# Proteins secreted into culture medium by human iPSC-derived fibroblasts (rows 1–291 of 1747)

Fibroblasts were differentiated from human induced pluripotent stem cells, and the proteins they released into the conditioned medium without treatment were measured. Such cells are proposed as a consistent, scalable source of fibroblasts for reconstructed skin and matrix studies.

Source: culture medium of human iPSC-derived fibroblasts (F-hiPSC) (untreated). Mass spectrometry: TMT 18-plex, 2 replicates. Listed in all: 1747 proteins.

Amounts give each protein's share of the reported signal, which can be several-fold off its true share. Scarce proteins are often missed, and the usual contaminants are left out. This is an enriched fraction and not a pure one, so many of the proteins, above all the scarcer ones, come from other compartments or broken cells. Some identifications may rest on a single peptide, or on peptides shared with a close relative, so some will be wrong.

1. FN1 Fibronectin	4.8%
2. COL1A1 Collagen alpha-1(I) chain	2.3%
3. COL1A2 Collagen alpha-2(I) chain	1.3%
4. COL6A3 Collagen alpha-3(VI) chain	1.1%
5. COL3A1 Collagen alpha-1(III) chain	1%
6. SERPINE1 Plasminogen activator inhibitor 1	0.93%
7. VIM Vimentin	0.92%
8. AHNAK Neuroblast differentiation-associated protein AHNAK	0.89%
9. THBS1 Thrombospondin-1	0.85%
10. FLNA Filamin-A	0.79%
11. FBN1 Fibrillin-1	0.71%
12. TGFBI Transforming growth factor-beta-induced protein ig-h3	0.63%
13. PLEC Plectin	0.63%
14. FLNC Filamin-C	0.6%
15. PGK1 Phosphoglycerate kinase 1	0.59%
16. VCL Vinculin	0.57%
17. FLNB Filamin-B	0.56%
18. MMP2 72 kDa type IV collagenase	0.52%
19. HSPG2 Basement membrane-specific heparan sulfate proteoglycan core protein	0.51%
20. COL5A1 Collagen alpha-1(V) chain	0.51%
21. FBN2 Fibrillin-2	0.49%
22. C3 Complement C3	0.49%
23. P4HB Protein disulfide-isomerase	0.49%
24. VCAN Versican core protein	0.48%
25. ENO1 Alpha-enolase	0.47%
26. LAMB1 Laminin subunit beta-1	0.47%
27. HSPA5 Endoplasmic reticulum chaperone BiP	0.46%
28. GAPDH Glyceraldehyde-3-phosphate dehydrogenase	0.44%
29. MYH9 Myosin-9	0.43%
30. LAMC1 Laminin subunit gamma-1	0.41%
31. MMP1 Interstitial collagenase	0.4%
32. COL11A1 Collagen alpha-1(XI) chain	0.4%
33. CSPG4 Chondroitin sulfate proteoglycan 4	0.39%
34. COL5A2 Collagen alpha-2(V) chain	0.38%
35. MSN Moesin	0.38%
36. TPI1 Triosephosphate isomerase	0.37%
37. PFN1 Profilin-1	0.37%
38. PDIA3 Protein disulfide-isomerase A3	0.37%
39. LAMA4 Laminin subunit alpha-4	0.37%
40. SPARC SPARC	0.36%
41. CFH Complement factor H	0.36%
42. HSPA8 Heat shock cognate 71 kDa protein	0.35%
43. AGRN Agrin	0.34%
44. PKM Pyruvate kinase PKM	0.34%
45. FBLN1 Fibulin-1	0.33%
46. RRBP1 Ribosome-binding protein 1	0.33%
47. MAP4 Microtubule-associated protein 4	0.32%
48. NID1 Nidogen-1	0.32%
49. TAGLN Transgelin	0.32%
50. MAP1B Microtubule-associated protein 1B	0.32%
51. LRP1 Prolow-density lipoprotein receptor-related protein 1	0.31%
52. HSPA4 Heat shock 70 kDa protein 4	0.31%
53. LMNA Prelamin-A/C	0.3%
54. sp[6]	0.3%
55. IGFBP7 Insulin-like growth factor-binding protein 7	0.3%
56. QSOX1 Sulfhydryl oxidase 1	0.3%
57. GDI2 Rab GDP dissociation inhibitor beta	0.3%
58. STIP1 Stress-induced-phosphoprotein 1	0.29%
59. DCN Decorin	0.29%
60. FSTL1 Follistatin-related protein 1	0.29%
61. EEF2 Elongation factor 2	0.28%
62. PLOD1 Procollagen-lysine,2-oxoglutarate 5-dioxygenase 1	0.28%
63. ANXA2 Annexin A2	0.28%
64. UCHL1 Ubiquitin carboxyl-terminal hydrolase isozyme L1	0.28%
65. CALU Calumenin	0.27%
66. PLS3 Plastin-3	0.27%
67. PPIB Peptidyl-prolyl cis-trans isomerase B	0.27%
68. PXDN Peroxidasin homolog	0.26%
69. GPI Glucose-6-phosphate isomerase	0.26%
70. NID2 Nidogen-2	0.26%
71. COL6A1 Collagen alpha-1(VI) chain	0.26%
72. LAMA2 Laminin subunit alpha-2	0.26%
73. YWHAE 14-3-3 protein epsilon	0.25%
74. THBS2 Thrombospondin-2	0.24%
75. CLSTN1 Calsyntenin-1	0.24%
76. CAP1 Adenylyl cyclase-associated protein 1	0.23%
77. ECM1 Extracellular matrix protein 1	0.23%
78. CALR Calreticulin	0.23%
79. ACTN4 Alpha-actinin-4	0.23%
80. TKT Transketolase	0.23%
81. CAPZB F-actin-capping protein subunit beta	0.22%
82. WDR1 WD repeat-containing protein 1	0.22%
83. PTK7 Inactive tyrosine-protein kinase 7	0.22%
84. LGALS3BP Galectin-3-binding protein	0.22%
85. MXRA5 Matrix-remodeling-associated protein 5	0.22%
86. EFEMP1 EGF-containing fibulin-like extracellular matrix protein 1	0.22%
87. IGF2R Cation-independent mannose-6-phosphate receptor	0.22%
88. IQGAP1 Ras GTPase-activating-like protein IQGAP1	0.21%
89. CFL1 Cofilin-1	0.21%
90. sp[3]	0.21%
91. CTSB Cathepsin B	0.21%
92. sp[9]	0.21%
93. SPTAN1 Spectrin alpha chain, non-erythrocytic 1	0.2%
94. CD109 CD109 antigen	0.2%
95. COL6A2 Collagen alpha-2(VI) chain	0.2%
96. LTBP1 Latent-transforming growth factor beta-binding protein 1	0.2%
97. IDH1 Isocitrate dehydrogenase [NADP] cytoplasmic	0.2%
98. SPTBN1 Spectrin beta chain, non-erythrocytic 1	0.19%
99. HNRNPA2B1 Heterogeneous nuclear ribonucleoproteins A2/B1	0.19%
100. C1R Complement C1r subcomponent	0.19%
101. ACTN1 Alpha-actinin-1	0.19%
102. LDHA L-lactate dehydrogenase A chain	0.19%
103. IGFBP2 Insulin-like growth factor-binding protein 2	0.19%
104. CLIC4 Chloride intracellular channel protein 4	0.19%
105. PGD 6-phosphogluconate dehydrogenase, decarboxylating	0.19%
106. PCOLCE Procollagen C-endopeptidase enhancer 1	0.19%
107. TLN1 Talin-1	0.19%
108. ARHGDIA Rho GDP-dissociation inhibitor 1	0.19%
109. ANXA6 Annexin A6	0.18%
110. POSTN Periostin	0.18%
111. DBI Acyl-CoA-binding protein	0.18%
112. NUCB1 Nucleobindin-1	0.18%
113. LOXL2 Lysyl oxidase homolog 2	0.18%
114. COL12A1 Collagen alpha-1(XII) chain	0.18%
115. PSAP Prosaposin	0.18%
116. AKR1A1 Aldo-keto reductase family 1 member A1	0.18%
117. SERPINB6 Serpin B6	0.18%
118. MDH1 Malate dehydrogenase, cytoplasmic	0.18%
119. LGALS1 Galectin-1	0.17%
120. PLAU Urokinase-type plasminogen activator	0.17%
121. LAMA5 Laminin subunit alpha-5	0.17%
122. MDH2 Malate dehydrogenase, mitochondrial	0.17%
123. PGM1 Phosphoglucomutase-1	0.17%
124. CDH11 Cadherin-11	0.17%
125. SERPINF1 Pigment epithelium-derived factor	0.17%
126. SEMA7A Semaphorin-7A	0.17%
127. CDH2 Cadherin-2	0.17%
128. HSP90AA1 Heat shock protein HSP 90-alpha	0.17%
129. sp[4]	0.16%
130. GALNT2 Polypeptide N-acetylgalactosaminyltransferase 2	0.16%
131. AKAP12 A-kinase anchor protein 12	0.16%
132. NPC2 NPC intracellular cholesterol transporter 2	0.16%
133. TPM4 Tropomyosin alpha-4 chain	0.16%
134. ALDOA Fructose-bisphosphate aldolase A	0.16%
135. TAGLN2 Transgelin-2	0.16%
136. FSCN1 Fascin	0.16%
137. PEBP1 Phosphatidylethanolamine-binding protein 1	0.16%
138. PLIN3 Perilipin-3	0.16%
139. MRC2 C-type mannose receptor 2	0.16%
140. HSP90B1 Endoplasmin	0.15%
141. PARK7 Parkinson disease protein 7	0.15%
142. HEXB Beta-hexosaminidase subunit beta	0.15%
143. PGM2 Phosphopentomutase	0.15%
144. YWHAZ 14-3-3 protein zeta/delta	0.15%
145. HSP90AB1 Heat shock protein HSP 90-beta	0.14%
146. LDHB L-lactate dehydrogenase B chain	0.14%
147. LASP1 LIM and SH3 domain protein 1	0.14%
148. UGP2 UTP--glucose-1-phosphate uridylyltransferase	0.14%
149. CST3 Cystatin-C	0.14%
150. LTA4H Leukotriene A-4 hydrolase	0.14%
151. IPO5 Importin-5	0.14%
152. SPON2 Spondin-2	0.14%
153. HSPE1 10 kDa heat shock protein, mitochondrial	0.14%
154. sp[7]	0.14%
155. SCG2 Secretogranin-2	0.14%
156. AK2 Adenylate kinase 2, mitochondrial	0.14%
157. ITGB1 Integrin beta-1	0.14%
158. CALM3 Calmodulin-3	0.13%
159. APOE Apolipoprotein E	0.13%
160. TIMP2 Metalloproteinase inhibitor 2	0.13%
161. PSAT1 Phosphoserine aminotransferase	0.13%
162. FBLN2 Fibulin-2	0.13%
163. COTL1 Coactosin-like protein	0.13%
164. PGM3 Phosphoacetylglucosamine mutase	0.12%
165. ANXA5 Annexin A5	0.12%
166. C4B Complement C4-B	0.12%
167. FKBP4 Peptidyl-prolyl cis-trans isomerase FKBP4	0.12%
168. BGN Biglycan	0.12%
169. CLTC Clathrin heavy chain 1	0.12%
170. GOLM1 Golgi membrane protein 1	0.12%
171. CYCS Cytochrome c	0.12%
172. PRKCSH Glucosidase 2 subunit beta	0.12%
173. HTRA1 Serine protease HTRA1	0.12%
174. ACO2 Aconitate hydratase, mitochondrial	0.12%
175. EIF5A Eukaryotic translation initiation factor 5A-1	0.12%
176. PAFAH1B1 Platelet-activating factor acetylhydrolase IB subunit beta	0.12%
177. CAPG Macrophage-capping protein	0.12%
178. DPYSL2 Dihydropyrimidinase-related protein 2	0.12%
179. NRP2 Neuropilin-2	0.12%
180. AKR1B1 Aldo-keto reductase family 1 member B1	0.12%
181. KRT8 Keratin, type II cytoskeletal 8	0.12%
182. CCDC80 Coiled-coil domain-containing protein 80	0.12%
183. EEF1A1 Elongation factor 1-alpha 1	0.12%
184. SERPINA3 Alpha-1-antichymotrypsin	0.11%
185. NUTF2 Nuclear transport factor 2	0.11%
186. STMN1 Stathmin	0.11%
187. SH3BGRL3 SH3 domain-binding glutamic acid-rich-like protein 3	0.11%
188. PRDX3 Thioredoxin-dependent peroxide reductase, mitochondrial	0.11%
189. TGFB2 Transforming growth factor beta-2 proprotein	0.11%
190. CD248 Endosialin	0.11%
191. COL4A2 Collagen alpha-2(IV) chain	0.11%
192. S100A11 Protein S100-A11	0.11%
193. KRT18 Keratin, type I cytoskeletal 18	0.11%
194. PRDX6 Peroxiredoxin-6	0.11%
195. SERBP1 SERPINE1 mRNA-binding protein 1	0.11%
196. GANAB Neutral alpha-glucosidase AB	0.11%
197. TBCA Tubulin-specific chaperone A	0.11%
198. IGFBP4 Insulin-like growth factor-binding protein 4	0.11%
199. GOT2 Aspartate aminotransferase, mitochondrial	0.11%
200. SDF4 45 kDa calcium-binding protein	0.11%
201. PGAM1 Phosphoglycerate mutase 1	0.11%
202. sp[8]	0.11%
203. MARCKS Myristoylated alanine-rich C-kinase substrate	0.11%
204. CTSL Procathepsin L	0.11%
205. NPM1 Nucleophosmin	0.11%
206. sp[5]	0.11%
207. GSTO1 Glutathione S-transferase omega-1	0.11%
208. TPT1 Translationally-controlled tumor protein	0.1%
209. TIMP1 Metalloproteinase inhibitor 1	0.1%
210. HEXA Beta-hexosaminidase subunit alpha	0.1%
211. SVEP1 Sushi, von Willebrand factor type A, EGF and pentraxin domain-containing protein 1	0.1%
212. ALCAM CD166 antigen	0.1%
213. NTM Neurotrimin	0.1%
214. GLOD4 Glyoxalase domain-containing protein 4	0.1%
215. MYL6 Myosin light polypeptide 6	0.1%
216. RACK1 Small ribosomal subunit protein RACK1	0.1%
217. CHI3L1 Chitinase-3-like protein 1	0.1%
218. CDV3 Protein CDV3 homolog	0.099%
219. CALD1 Caldesmon	0.099%
220. LTBP2 Latent-transforming growth factor beta-binding protein 2	0.097%
221. CRABP2 Cellular retinoic acid-binding protein 2	0.097%
222. NPEPPS Puromycin-sensitive aminopeptidase	0.096%
223. SERPINH1 Serpin H1	0.096%
224. DDX39B Spliceosome RNA helicase DDX39B	0.096%
225. ZYX Zyxin	0.094%
226. CORO1C Coronin-1C	0.094%
227. CFL2 Cofilin-2	0.093%
228. LUM Lumican	0.093%
229. NME2 Nucleoside diphosphate kinase B	0.092%
230. BMP1 Bone morphogenetic protein 1	0.092%
231. CAND1 Cullin-associated NEDD8-dissociated protein 1	0.092%
232. SND1 Staphylococcal nuclease domain-containing protein 1	0.091%
233. TXNDC5 Thioredoxin domain-containing protein 5	0.091%
234. ENPP2 Autotaxin	0.091%
235. APP Amyloid-beta precursor protein	0.091%
236. EZR Ezrin	0.09%
237. TWF2 Twinfilin-2	0.09%
238. ARPC2 Actin-related protein 2/3 complex subunit 2	0.09%
239. CCT5 T-complex protein 1 subunit epsilon	0.089%
240. PSMA1 Proteasome subunit alpha type-1	0.089%
241. ILF3 Interleukin enhancer-binding factor 3	0.088%
242. GGH Gamma-glutamyl hydrolase	0.088%
243. KPNB1 Importin subunit beta-1	0.088%
244. SOD1 Superoxide dismutase [Cu-Zn]	0.088%
245. GPC1 Glypican-1	0.087%
246. PSMA6 Proteasome subunit alpha type-6	0.086%
247. PAM Peptidyl-glycine alpha-amidating monooxygenase	0.086%
248. NUDC Nuclear migration protein nudC	0.085%
249. FKBP10 Peptidyl-prolyl cis-trans isomerase FKBP10	0.085%
250. PEPD Xaa-Pro dipeptidase	0.085%
251. NCL Nucleolin	0.085%
252. TPM1 Tropomyosin alpha-1 chain	0.084%
253. APOD Apolipoprotein D	0.084%
254. LTBP4 Latent-transforming growth factor beta-binding protein 4	0.083%
255. COL18A1 Collagen alpha-1(XVIII) chain	0.083%
256. S100A13 Protein S100-A13	0.083%
257. FABP5 Fatty acid-binding protein 5	0.082%
258. CILP Cartilage intermediate layer protein 1	0.082%
259. DLD Dihydrolipoyl dehydrogenase, mitochondrial	0.081%
260. ACTB Actin, cytoplasmic 1	0.081%
261. CD44 CD44 antigen	0.08%
262. PAMR1 Inactive serine protease PAMR1	0.08%
263. TXNRD1 Thioredoxin reductase 1, cytoplasmic	0.08%
264. sp[11]	0.08%
265. MT2A Metallothionein-2	0.08%
266. LOXL1 Lysyl oxidase homolog 1	0.079%
267. DDB1 DNA damage-binding protein 1	0.079%
268. EEF1G Elongation factor 1-gamma	0.079%
269. LMNB2 Lamin-B2	0.079%
270. EPRS1 Bifunctional glutamate/proline--tRNA ligase	0.079%
271. INS Insulin	0.078%
272. ADSS2 Adenylosuccinate synthetase isozyme 2	0.078%
273. ACO1 Cytoplasmic aconitate hydratase	0.078%
274. COPA Coatomer subunit alpha	0.078%
275. MIF Macrophage migration inhibitory factor	0.077%
276. DSTN Destrin	0.077%
277. IGFBP5 Insulin-like growth factor-binding protein 5	0.077%
278. AP2B1 AP-2 complex subunit beta	0.077%
279. CPE Carboxypeptidase E	0.077%
280. MAPRE1 Microtubule-associated protein RP/EB family member 1	0.076%
281. NUDT5 ADP-sugar pyrophosphatase	0.076%
282. PFN2 Profilin-2	0.075%
283. FKBP1A Peptidyl-prolyl cis-trans isomerase FKBP1A	0.075%
284. UBA1 Ubiquitin-like modifier-activating enzyme 1	0.075%
285. RPL5 Large ribosomal subunit protein uL18	0.075%
286. CSTB Cystatin-B	0.074%
287. ATRN Attractin	0.073%
288. NUCB2 Nucleobindin-2	0.073%
289. PTGFRN Prostaglandin F2 receptor negative regulator	0.073%
290. FDPS Farnesyl pyrophosphate synthase	0.073%
291. RNH1 Ribonuclease inhibitor	0.073%

Fibronectin and type I collagen chains top the list, alongside other collagens (III, V, VI, XI), fibrillins and versican. TGFBI and plasminogen activator inhibitor 1 (SERPINE1), both classic TGF-beta–responsive genes, rank high. Glycolytic enzymes, ER chaperones and cytoskeletal proteins such as filamins and vinculin are also present, probably from cell leakage into the medium.